# fdoG (Formate dehydrogenase-O major subunit), Pseudomonas putida

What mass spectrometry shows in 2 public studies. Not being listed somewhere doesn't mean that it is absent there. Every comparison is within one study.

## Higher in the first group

• Pseudomonas putida KT2440 CRISPRi strains engineered for isoprenol production | CRISPRi PP_0368+PP_0812+PP_0813+PP_0815 vs control strain | 1.5-fold (n=3)
• Pseudomonas putida KT2440 CRISPRi strains engineered for isoprenol production | CRISPRi PP_0368+PP_0812+PP_0814 vs control strain | 1.6-fold (n=3)
• Pseudomonas putida KT2440 CRISPRi strains engineered for isoprenol production | CRISPRi PP_0812+PP_0813+PP_0814 vs control strain | 1.9-fold (n=3)
• Pseudomonas putida KT2440 CRISPRi strains engineered for isoprenol production | CRISPRi PP_0812+PP_0813 vs control strain | 1.5-fold (n=3); this study has 2 more such comparisons
• Pseudomonas putida KT2440 cells | 0.5 uM PQQ vs DMSO, start-phase culture | 1.5-fold (n=4)
• Pseudomonas putida KT2440 cells | 50 uM PQQ vs DMSO, start-phase culture | 1.5-fold (n=4)

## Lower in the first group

• Pseudomonas putida KT2440 CRISPRi strains engineered for isoprenol production | CRISPRi PP_0751+PP_1317 vs control strain | 1.5-fold (n=3)
• Pseudomonas putida KT2440 CRISPRi strains engineered for isoprenol production | CRISPRi PP_0751+PP_2136 vs control strain | 2.4-fold (n=3)
• Pseudomonas putida KT2440 CRISPRi strains engineered for isoprenol production | CRISPRi PP_0812+PP_2136 vs control strain | 2.3-fold (n=3)